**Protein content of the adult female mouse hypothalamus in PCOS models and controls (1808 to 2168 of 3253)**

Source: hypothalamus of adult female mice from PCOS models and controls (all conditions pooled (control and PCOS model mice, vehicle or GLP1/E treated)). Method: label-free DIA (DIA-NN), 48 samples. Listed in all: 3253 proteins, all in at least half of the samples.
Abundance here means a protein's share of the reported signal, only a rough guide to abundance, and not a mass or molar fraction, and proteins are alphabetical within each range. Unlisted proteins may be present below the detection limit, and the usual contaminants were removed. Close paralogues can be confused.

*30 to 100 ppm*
Acaa1a
Acp6
Actn4
Actr10
Ado
Adprs
Agap3
Aimp2
Akt1
Aldh1a2
Ankrd13d
Ankrd34b
Anp32b
Ap3m1
Apba1
Arfgef3
Arhgap5
Asap2
Atg2b
Bckdha
Bltp3b
C3
Cadps2
Cc2d1a
Ccar1
Ccdc43
Cd2ap
Cds2
Chkb
Chmp3
Chordc1
Cisd1
Commd4
Commd9
Cope
Cpne7
Crat
Cttnbp2
Cul1
Cul4a
Cyc1
Dab2ip
Dbt
Ddi2
Ddx46
Dennd10
Dhx15
Dip2b
Dis3l2
Dmac2l
Drap1
Dtymk
Ecpas
Edc4
Eef1e1
Emd
Eml4
Enah
Eny2
Exoc8
Fam117b
Fam136a
Fbxo22
Fis1
Fkbp5
Flnc
Fn3k
Fto
Fxn
Gcn1
Gcsh
Gdap1l1
Gdpd1
Gfus
Gga3
Gnpda2
Gstk1
Gtf2i
Habp4
Hbb-bh1
Hddc2
Hdhd3
Hdlbp
Hebp1
Hid1
Hikeshi
Hnrnpl
Hnrnpll
Hpx
Hs1bp3
Hsd17b8
Hspa13
Htt
Huwe1
Ift22
Ighm
Ina
Ipo9
Isca1
Isca2
Katnal1
Kazn
Kyat1
Lactb2
Lcp1
Llgl1
Lnpk
M6pr
Macrod1
Maged1
Map2k2
Matr3
Mbnl2
Mccc1
Mcrip1
Mgll
Mmab
Mrpl12
Msi2
Msra
Mtres1
Mtss2
Myef2
Mylk
Nadk2
Ndrg1
Ndufa2
Ndufs1
Nedd4l
Nfs1
Nhlrc2
Nit1
Nme3
Nrbp1
Nrdc
Nt5dc3
Ogfr
Omg
Osbpl11
Otud6b
Padi2
Pcbd2
Pccb
Pdcl
Pdk2
Pdlim1
Pdlim5
Pgrmc2
Pi4ka
Picalm
Pin4
Pitrm1
Plcg1
Plec
Pls1
Pmch
Por
Ppfia2
Ppil1
Ppp6r3
Prpsap1
Psap
Ptpn5
Rab27a
Rab4a
Rbm12
Rcn1
Rfk
Rgs10
Rhob
Rhog
Rit2
Rpl13a
Rpl21
Rpl28
Rps5
Rwdd4
Sart3
Serpinb1b
Sf3a1
Shtn1
Skic8
Snd1
Snrpd2
Snx17
Snx32
Srcin1
Srp68
Srpk2
Srrt
Srsf7
Stat1
Stat5b
Taco1
Tbcc
Th
Timm44
Tmed8
Tmx2
Tmx3
Trappc2l
Trappc6b
Trio
Tsg101
Tspyl4
Txn2
Ube2z
Ublcp1
Upf2
Usp8
Vac14
Vipas39
Vps51
Vps52
Vwa8
Washc1
Wdr13
Wdr54
Wipi2
Wnk2
Xpo7
Zbtb8os
Zyx

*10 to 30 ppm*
Adi1
Apmap
Arhgdib
Asah1
Atg5
Atp5mk
Bcl2l2
Carmil1
Casp3
Cast
Cavin1
Cbs
Cbx3
Ccdc93
Cdc42bpa
Cdc42bpb
Cdk18
Celf4
Cep170b
Cert1
Cfap418
Chmp1b2
Chmp2a
Cntfr
Comt
Cstf2/Cstf2t
Cyb5r3
Cyld
Ddx42
Decr1
Dgkq
Dglucy
Dnaja4
Dpp6
Dpy30
Dtx3
Efnb3
Eif4g3
Elp4
Ero1a
Evl
Fbxl15
Fdxr
Fgg
Gdpgp1
Gmppa
Gmpr2
Gnb2
Gng3
Gprin1
Grpel1
Gsdme
H4c1
Hectd1
Hectd3
Hmgcl
Hnrnpdl
Hnrnpul2
Hspbp1
Ica1
Igkc
Ilkap
Kcnab2
Kgd4
Lrrfip2
Luc7l2
Maoa
Map3k4
Me2
Mecr
Mink1
Mtmr7
Nck2
Ndel1
Ndufa7
Ndufb10
Ngef
Nipsnap3b
Nptx1
Osbpl9
Oxsm
Pank4
Pdk1
Penk
Pgm2
Pi4kb
Pitpnb
Plcl2
Pmvk
Pnck
Pnp
Poglut1
Ppih
Ppip5k1
Ppp2r5b
Ptk2
Pycr2
Rasgrf1
Rbbp7
Reps1
RO60
Rptor
Rrbp1
Sar1b
Sec22b
Serpine2
Slc1a3
Slc6a17
Slc7a14
Smarce1
Spast
Src
Srgap2
Srp14
Srp54
Srsf6/Srsf4
Stmn2
Suox
Tbc1d13
Tbce
Tcp11l1
Tmx1
Trappc12
Trim9
Tsfm
Tubgcp3
Ube2h
Ubr1
Uggt1
Uqcc2
Uqcrfs1
Vim
Vps33b
Vps53
Vps8
Wdr44
Xpo5
Xpot